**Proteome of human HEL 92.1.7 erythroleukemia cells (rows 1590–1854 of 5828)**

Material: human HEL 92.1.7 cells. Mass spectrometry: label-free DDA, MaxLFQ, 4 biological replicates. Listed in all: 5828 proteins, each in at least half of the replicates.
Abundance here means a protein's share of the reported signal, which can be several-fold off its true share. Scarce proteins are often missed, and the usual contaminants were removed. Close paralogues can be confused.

| rank | gene | protein | abundance (ppm) |
| --- | --- | --- | --- |
| 1590 | SPCS2 | Signal peptidase complex subunit 2 | 95 |
| 1591 | UFC1 | Ubiquitin-fold modifier-conjugating enzyme 1 | 95 |
| 1592 | HDAC2 | Histone deacetylase 2 | 94 |
| 1593 | ABHD14B | Putative protein-lysine deacylase ABHD14B | 94 |
| 1594 | NIFK | MKI67 FHA domain-interacting nucleolar phosphoprotein | 94 |
| 1595 | RPA3 | Replication protein A 14 kDa subunit | 94 |
| 1596 | MEMO1 | Protein MEMO1 | 94 |
| 1597 | NDUFA9 | NADH dehydrogenase [ubiquinone] 1 alpha subcomplex subunit 9, mitochondrial | 94 |
| 1598 | P3H1 | Prolyl 3-hydroxylase 1 | 94 |
| 1599 | NOL6 | Nucleolar protein 6 | 94 |
| 1600 | SCYL1 | N-terminal kinase-like protein | 94 |
| 1601 | CMPK2 | UMP-CMP kinase 2, mitochondrial | 94 |
| 1602 | THOC1 | THO complex subunit 1 | 93 |
| 1603 | GPS1 | COP9 signalosome complex subunit 1 | 93 |
| 1604 | RFC2 | Replication factor C subunit 2 | 93 |
| 1605 | IDE | Insulin-degrading enzyme | 93 |
| 1606 | PPP1R8 | Nuclear inhibitor of protein phosphatase 1 | 93 |
| 1607 | YME1L1 | ATP-dependent zinc metalloprotease YME1L1 | 93 |
| 1608 | RTTN | Rotatin | 93 |
| 1609 | TEX10 | Testis-expressed protein 10 | 93 |
| 1610 | FAM120A | Constitutive coactivator of PPAR-gamma-like protein 1 | 93 |
| 1611 | CHCHD4 | Mitochondrial intermembrane space import and assembly protein 40 | 92 |
| 1612 | TLN2 | Talin-2 | 92 |
| 1613 | CNN2 | Calponin-2 | 92 |
| 1614 | SCAF8 | SR-related and CTD-associated factor 8 | 92 |
| 1615 | CPVL | Probable serine carboxypeptidase CPVL | 92 |
| 1616 | CPSF3 | Cleavage and polyadenylation specificity factor subunit 3 | 92 |
| 1617 | RCOR1 | REST corepressor 1 | 92 |
| 1618 | PPP1R7 | Protein phosphatase 1 regulatory subunit 7 | 92 |
| 1619 | DDX56 | Probable ATP-dependent RNA helicase DDX56 | 92 |
| 1620 | PPP1R9B | Neurabin-2 | 92 |
| 1621 | PTRHD1 | Putative peptidyl-tRNA hydrolase PTRHD1 | 92 |
| 1622 | PRPF38B | Pre-mRNA-splicing factor 38B | 92 |
| 1623 | HMGB3 | High mobility group protein B3 | 92 |
| 1624 | ATP5PF | ATP synthase peripheral stalk subunit F6, mitochondrial | 92 |
| 1625 | WDR18 | WD repeat-containing protein 18 | 91 |
| 1626 | TTC1 | Tetratricopeptide repeat protein 1 | 91 |
| 1627 | CBFB | Core-binding factor subunit beta | 91 |
| 1628 | NDC80 | Kinetochore protein NDC80 homolog | 91 |
| 1629 | TMEM109 | Voltage-gated monoatomic cation channel TMEM109 | 91 |
| 1630 | PAF1 | RNA polymerase II-associated factor 1 homolog | 91 |
| 1631 | SRSF4 | Serine/arginine-rich splicing factor 4 | 91 |
| 1632 | DBNL | Drebrin-like protein | 91 |
| 1633 | PCYT1A | Choline-phosphate cytidylyltransferase A | 91 |
| 1634 | KDM3B | Lysine-specific demethylase 3B | 91 |
| 1635 | UBE2O | (E3-independent) E2 ubiquitin-conjugating enzyme | 91 |
| 1636 | CLPB | Mitochondrial disaggregase | 91 |
| 1637 | PUS1 | Pseudouridylate synthase 1 homolog | 91 |
| 1638 | GOLGA3 | Golgin subfamily A member 3 | 91 |
| 1639 | GBE1 | 1,4-alpha-glucan-branching enzyme | 90 |
| 1640 | MAPRE2 | Microtubule-associated protein RP/EB family member 2 | 90 |
| 1641 | FKBP2 | Peptidyl-prolyl cis-trans isomerase FKBP2 | 90 |
| 1642 | NUP160 | Nuclear pore complex protein Nup160 | 90 |
| 1643 | NMD3 | 60S ribosomal export protein NMD3 | 90 |
| 1644 | POLR1A | DNA-directed RNA polymerase I subunit RPA1 | 90 |
| 1645 | NOC4L | Nucleolar complex protein 4 homolog | 90 |
| 1646 | PRKAR2A | cAMP-dependent protein kinase type II-alpha regulatory subunit | 90 |
| 1647 | GGCT | Gamma-glutamylcyclotransferase | 90 |
| 1648 | SUMO3 | Small ubiquitin-related modifier 3 | 90 |
| 1649 | DHX38 | Pre-mRNA-splicing factor ATP-dependent RNA helicase PRP16 | 90 |
| 1650 | DOCK7 | Dedicator of cytokinesis protein 7 | 90 |
| 1651 | PRRC2A | Protein PRRC2A | 90 |
| 1652 | EMG1 | Ribosomal RNA small subunit methyltransferase NEP1 | 90 |
| 1653 | ACTR1B | Beta-centractin | 90 |
| 1654 | NUSAP1 | Nucleolar and spindle-associated protein 1 | 90 |
| 1655 | SCFD1 | Sec1 family domain-containing protein 1 | 90 |
| 1656 | GATAD2A | Transcriptional repressor p66-alpha | 90 |
| 1657 | THUMPD1 | THUMP domain-containing protein 1 | 90 |
| 1658 | ZNF451 | E3 SUMO-protein ligase ZNF451 | 90 |
| 1659 | CD36 | Platelet glycoprotein 4 | 89 |
| 1660 | ZW10 | Centromere/kinetochore protein zw10 homolog | 89 |
| 1661 | FKBP8 | Peptidyl-prolyl cis-trans isomerase FKBP8 | 89 |
| 1662 | MIA3 | Transport and Golgi organization protein 1 homolog | 89 |
| 1663 | NDUFA8 | NADH dehydrogenase [ubiquinone] 1 alpha subcomplex subunit 8 | 89 |
| 1664 | DNAJC3 | DnaJ homolog subfamily C member 3 | 89 |
| 1665 | GPHN | Gephyrin | 89 |
| 1666 | RUFY1 | RUN and FYVE domain-containing protein 1 | 89 |
| 1667 | NEMF | Ribosome quality control complex subunit NEMF | 89 |
| 1668 | DSTN | Destrin | 89 |
| 1669 | WDR77 | Methylosome protein WDR77 | 89 |
| 1670 | RPRD1A | Regulation of nuclear pre-mRNA domain-containing protein 1A | 89 |
| 1671 | CIP2A | Protein CIP2A | 89 |
| 1672 | UTP18 | U3 small nucleolar RNA-associated protein 18 homolog | 89 |
| 1673 | XRCC1 | DNA repair protein XRCC1 | 88 |
| 1674 | EZR | Ezrin | 88 |
| 1675 | DR1 | Protein Dr1 | 88 |
| 1676 | NDUFAB1 | Acyl carrier protein, mitochondrial | 88 |
| 1677 | PDHX | Pyruvate dehydrogenase protein X component, mitochondrial | 88 |
| 1678 | TTI1 | TELO2-interacting protein 1 homolog | 88 |
| 1679 | METAP2 | Methionine aminopeptidase 2 | 88 |
| 1680 | CSNK2A2 | Casein kinase II subunit alpha' | 88 |
| 1681 | ENOPH1 | Enolase-phosphatase E1 | 88 |
| 1682 | UBA3 | NEDD8-activating enzyme E1 catalytic subunit | 88 |
| 1683 | SERPINB6 | Serpin B6 | 88 |
| 1684 | SLC25A11 | Mitochondrial 2-oxoglutarate/malate carrier protein | 88 |
| 1685 | DHX36 | ATP-dependent DNA/RNA helicase DHX36 | 88 |
| 1686 | COLGALT1 | Procollagen galactosyltransferase 1 | 88 |
| 1687 | SNRPE | Small nuclear ribonucleoprotein E | 87 |
| 1688 | TSFM | Elongation factor Ts, mitochondrial | 87 |
| 1689 | CERS2 | Ceramide synthase 2 | 87 |
| 1690 | PPIE | Peptidyl-prolyl cis-trans isomerase E | 87 |
| 1691 | SULT1E1 | Sulfotransferase 1E1 | 87 |
| 1692 | LAMTOR1 | Ragulator complex protein LAMTOR1 | 87 |
| 1693 | TUBG1/TUBG2 | Tubulin gamma-1 chain | 87 |
| 1694 | EDC3 | Enhancer of mRNA-decapping protein 3 | 87 |
| 1695 | TMEM33 | Transmembrane protein 33 | 87 |
| 1696 | TUBA1C | Tubulin alpha-1C chain | 87 |
| 1697 | MAPK14 | Mitogen-activated protein kinase 14 | 87 |
| 1698 | LSM6 | U6 snRNA-associated Sm-like protein LSm6 | 87 |
| 1699 | MYO1C | Unconventional myosin-Ic | 86 |
| 1700 | TP53BP1 | TP53-binding protein 1 | 86 |
| 1701 | H2AC11/H2AC14/H2AC12/… | Histone H2A type 1 | 86 |
| 1702 | LSS | Lanosterol synthase | 86 |
| 1703 | IREB2 | Iron-responsive element-binding protein 2 | 86 |
| 1704 | GATAD2B | Transcriptional repressor p66-beta | 86 |
| 1705 | EHD3 | EH domain-containing protein 3 | 86 |
| 1706 | FAM136A | Protein FAM136A | 86 |
| 1707 | ZEB2 | Zinc finger E-box-binding homeobox 2 | 85 |
| 1708 | HYPK | Huntingtin-interacting protein K | 85 |
| 1709 | GSE1 | Genetic suppressor element 1 | 85 |
| 1710 | ABCC4 | ATP-binding cassette sub-family C member 4 | 85 |
| 1711 | NXF1 | Nuclear RNA export factor 1 | 85 |
| 1712 | IVD | Isovaleryl-CoA dehydrogenase, mitochondrial | 85 |
| 1713 | FHL2 | Four and a half LIM domains protein 2 | 85 |
| 1714 | CTBP2 | C-terminal-binding protein 2 | 85 |
| 1715 | ELP1 | Elongator complex protein 1 | 85 |
| 1716 | SEPHS1 | Selenide, water dikinase 1 | 85 |
| 1717 | DCAF13 | DDB1- and CUL4-associated factor 13 | 85 |
| 1718 | HDGFL2 | Hepatoma-derived growth factor-related protein 2 | 84 |
| 1719 | GYS1 | Glycogen [starch] synthase, muscle | 84 |
| 1720 | EPS15L1 | Epidermal growth factor receptor substrate 15-like 1 | 84 |
| 1721 | PPIG | Peptidyl-prolyl cis-trans isomerase G | 84 |
| 1722 | RNPS1 | RNA-binding protein with serine-rich domain 1 | 84 |
| 1723 | CSTF2T | Cleavage stimulation factor subunit 2 tau variant | 84 |
| 1724 | THOC3 | THO complex subunit 3 | 84 |
| 1725 | MAP2K3 | Dual specificity mitogen-activated protein kinase kinase 3 | 84 |
| 1726 | DDI2 | Protein DDI1 homolog 2 | 84 |
| 1727 | TBC1D4 | TBC1 domain family member 4 | 84 |
| 1728 | ERMP1 | Endoplasmic reticulum metallopeptidase 1 | 84 |
| 1729 | CDK12 | Cyclin-dependent kinase 12 | 84 |
| 1730 | PTPN1 | Tyrosine-protein phosphatase non-receptor type 1 | 84 |
| 1731 | SLC27A2 | Long-chain fatty acid transport protein 2 | 84 |
| 1732 | PPIL1 | Peptidyl-prolyl cis-trans isomerase-like 1 | 83 |
| 1733 | ESF1 | ESF1 homolog | 83 |
| 1734 | URB1 | Nucleolar pre-ribosomal-associated protein 1 | 83 |
| 1735 | TRNT1 | CCA tRNA nucleotidyltransferase 1, mitochondrial | 83 |
| 1736 | PITHD1 | PITH domain-containing protein 1 | 83 |
| 1737 | PRKCD | Protein kinase C delta type | 83 |
| 1738 | ACTR1A | Alpha-centractin | 83 |
| 1739 | NCLN | BOS complex subunit NCLN | 83 |
| 1740 | APOBR | Apolipoprotein B receptor | 83 |
| 1741 | PIP4K2A | Phosphatidylinositol 5-phosphate 4-kinase type-2 alpha | 82 |
| 1742 | DDX50 | ATP-dependent RNA helicase DDX50 | 82 |
| 1743 | TMEM214 | Transmembrane protein 214 | 82 |
| 1744 | C9orf78 | Splicing factor C9orf78 | 82 |
| 1745 | POLR2H | DNA-directed RNA polymerases I, II, and III subunit RPABC3 | 82 |
| 1746 | RNASEH2B | Ribonuclease H2 subunit B | 82 |
| 1747 | GINS3 | DNA replication complex GINS protein PSF3 | 82 |
| 1748 | IRF2BP2 | Interferon regulatory factor 2-binding protein 2 | 82 |
| 1749 | LSM8 | U6 snRNA-associated Sm-like protein LSm8 | 82 |
| 1750 | MYLK | Myosin light chain kinase, smooth muscle | 82 |
| 1751 | CDK6 | Cyclin-dependent kinase 6 | 82 |
| 1752 | GNL1 | Guanine nucleotide-binding protein-like 1 | 82 |
| 1753 | MORC3 | MORC family CW-type zinc finger protein 3 | 82 |
| 1754 | PSMD9 | 26S proteasome non-ATPase regulatory subunit 9 | 82 |
| 1755 | UTP6 | U3 small nucleolar RNA-associated protein 6 homolog | 82 |
| 1756 | PWP1 | Periodic tryptophan protein 1 homolog | 82 |
| 1757 | GLB1 | Beta-galactosidase | 81 |
| 1758 | PARVB | Beta-parvin | 81 |
| 1759 | PNPO | Pyridoxine-5'-phosphate oxidase | 81 |
| 1760 | CDC40 | Pre-mRNA-processing factor 17 | 81 |
| 1761 | PDXK | Pyridoxal kinase | 81 |
| 1762 | PC | Pyruvate carboxylase, mitochondrial | 81 |
| 1763 | LUZP1 | Leucine zipper protein 1 | 81 |
| 1764 | TSR1 | Pre-rRNA-processing protein TSR1 homolog | 81 |
| 1765 | NUFIP2 | FMR1-interacting protein NUFIP2 | 81 |
| 1766 | RFC3 | Replication factor C subunit 3 | 81 |
| 1767 | FDFT1 | Squalene synthase | 81 |
| 1768 | NDUFS7 | NADH dehydrogenase [ubiquinone] iron-sulfur protein 7, mitochondrial | 80 |
| 1769 | NDUFAF4 | NADH dehydrogenase [ubiquinone] 1 alpha subcomplex assembly factor 4 | 80 |
| 1770 | CYP51A1 | Lanosterol 14-alpha demethylase | 80 |
| 1771 | DYNLL1 | Dynein light chain 1, cytoplasmic | 80 |
| 1772 | FHL3 | Four and a half LIM domains protein 3 | 80 |
| 1773 | KIF23 | Kinesin-like protein KIF23 | 80 |
| 1774 | POLR1C | DNA-directed RNA polymerases I and III subunit RPAC1 | 80 |
| 1775 | RPL37A | Ribosomal protein L37a | 80 |
| 1776 | MTOR | Serine/threonine-protein kinase mTOR | 80 |
| 1777 | CHD1L | Chromodomain-helicase-DNA-binding protein 1-like | 80 |
| 1778 | TMX3 | Protein disulfide-isomerase TMX3 | 80 |
| 1779 | NUP43 | Nucleoporin Nup43 | 80 |
| 1780 | UHRF1 | E3 ubiquitin-protein ligase UHRF1 | 80 |
| 1781 | HMG20A | High mobility group protein 20A | 80 |
| 1782 | NUCB2 | Nucleobindin-2 | 80 |
| 1783 | SPART | Spartin | 79 |
| 1784 | SMARCA2 | SWI/SNF-related matrix-associated actin-dependent regulator of chromatin subfamily A member 2 | 79 |
| 1785 | HNRNPLL | Heterogeneous nuclear ribonucleoprotein L-like | 79 |
| 1786 | PYGL | Glycogen phosphorylase, liver form | 79 |
| 1787 | DSC2 | Desmocollin-2 | 79 |
| 1788 | EIF2B4 | Translation initiation factor eIF2B subunit delta | 79 |
| 1789 | TOMM5 | Mitochondrial import receptor subunit TOM5 homolog | 79 |
| 1790 | CLPP | ATP-dependent Clp protease proteolytic subunit, mitochondrial | 79 |
| 1791 | RAE1 | mRNA export factor RAE1 | 79 |
| 1792 | GTF2F1 | General transcription factor IIF subunit 1 | 79 |
| 1793 | MAGED2 | Melanoma-associated antigen D2 | 79 |
| 1794 | NFS1 | Cysteine desulfurase | 79 |
| 1795 | GPD2 | Glycerol-3-phosphate dehydrogenase, mitochondrial | 79 |
| 1796 | TMED9 | Transmembrane emp24 domain-containing protein 9 | 79 |
| 1797 | ARPC5L | Actin-related protein 2/3 complex subunit 5-like protein | 79 |
| 1798 | VAV1 | Proto-oncogene vav | 79 |
| 1799 | UBQLN4 | Ubiquilin-4 | 79 |
| 1800 | AP2A2 | AP-2 complex subunit alpha-2 | 78 |
| 1801 | GMPR | GMP reductase 1 | 78 |
| 1802 | ZMYM3 | Zinc finger MYM-type protein 3 | 78 |
| 1803 | KEAP1 | Kelch-like ECH-associated protein 1 | 78 |
| 1804 | SH3BP1 | SH3 domain-binding protein 1 | 78 |
| 1805 | RBM12B | RNA-binding protein 12B | 78 |
| 1806 | ATG3 | Ubiquitin-like-conjugating enzyme ATG3 | 78 |
| 1807 | DDX10 | Probable ATP-dependent RNA helicase DDX10 | 78 |
| 1808 | ESYT2 | Extended synaptotagmin-2 | 78 |
| 1809 | BIRC6 | Dual E2 ubiquitin-conjugating enzyme/E3 ubiquitin-protein ligase BIRC6 | 78 |
| 1810 | RBBP6 | E3 ubiquitin-protein ligase RBBP6 | 78 |
| 1811 | DNAJC13 | DnaJ homolog subfamily C member 13 | 78 |
| 1812 | CD47 | Leukocyte surface antigen CD47 | 77 |
| 1813 | GNL2 | Nucleolar GTP-binding protein 2 | 77 |
| 1814 | TK1 | Thymidine kinase | 77 |
| 1815 | PTGS1 | Prostaglandin G/H synthase 1 | 77 |
| 1816 | UTP4 | U3 small nucleolar RNA-associated protein 4 homolog | 77 |
| 1817 | AGFG1 | Arf-GAP domain and FG repeat-containing protein 1 | 77 |
| 1818 | MRPS22 | Small ribosomal subunit protein mS22 | 77 |
| 1819 | RNASEH2A | Ribonuclease H2 subunit A | 77 |
| 1820 | MOV10 | Helicase MOV-10 | 77 |
| 1821 | TUBB4A | Tubulin beta-4A chain | 77 |
| 1822 | NIP7 | 60S ribosome subunit biogenesis protein NIP7 homolog | 77 |
| 1823 | PTER | N-acetyltaurine hydrolase | 77 |
| 1824 | PCK2 | Phosphoenolpyruvate carboxykinase [GTP], mitochondrial | 77 |
| 1825 | DCUN1D1 | DCN1-like protein 1 | 77 |
| 1826 | DYNC1I2 | Cytoplasmic dynein 1 intermediate chain 2 | 77 |
| 1827 | DHX16 | Pre-mRNA-splicing factor ATP-dependent RNA helicase DHX16 | 77 |
| 1828 | XPO4 | Exportin-4 | 77 |
| 1829 | HNRNPH2 | Heterogeneous nuclear ribonucleoprotein H2 | 76 |
| 1830 | NUP85 | Nuclear pore complex protein Nup85 | 76 |
| 1831 | LSM4 | U6 snRNA-associated Sm-like protein LSm4 | 76 |
| 1832 | WAPL | Wings apart-like protein homolog | 76 |
| 1833 | MRPL37 | Large ribosomal subunit protein mL37 | 76 |
| 1834 | HSD17B11 | Estradiol 17-beta-dehydrogenase 11 | 76 |
| 1835 | NSDHL | Sterol-4-alpha-carboxylate 3-dehydrogenase, decarboxylating | 76 |
| 1836 | RFC1 | Replication factor C subunit 1 | 76 |
| 1837 | EMC1 | ER membrane protein complex subunit 1 | 75 |
| 1838 | HTRA2 | Serine protease HTRA2, mitochondrial | 75 |
| 1839 | SQLE | Squalene monooxygenase | 75 |
| 1840 | PHIP | PH-interacting protein | 75 |
| 1841 | NCOR1 | Nuclear receptor corepressor 1 | 75 |
| 1842 | NDE1 | Nuclear distribution protein nudE homolog 1 | 75 |
| 1843 | WDHD1 | WD repeat and HMG-box DNA-binding protein 1 | 75 |
| 1844 | JPT2 | Jupiter microtubule associated homolog 2 | 75 |
| 1845 | COPS5 | COP9 signalosome complex subunit 5 | 75 |
| 1846 | DMTN | Dematin | 75 |
| 1847 | NDUFA4 | Cytochrome c oxidase subunit NDUFA4 | 75 |
| 1848 | ANXA4 | Annexin A4 | 74 |
| 1849 | KIF4A | Chromosome-associated kinesin KIF4A | 74 |
| 1850 | RAB21 | Ras-related protein Rab-21 | 74 |
| 1851 | RAB27B | Ras-related protein Rab-27B | 74 |
| 1852 | NHP2 | H/ACA ribonucleoprotein complex subunit 2 | 74 |
| 1853 | ATP6V1E1 | V-type proton ATPase subunit E 1 | 74 |
| 1854 | CMBL | Carboxymethylenebutenolidase homolog | 74 |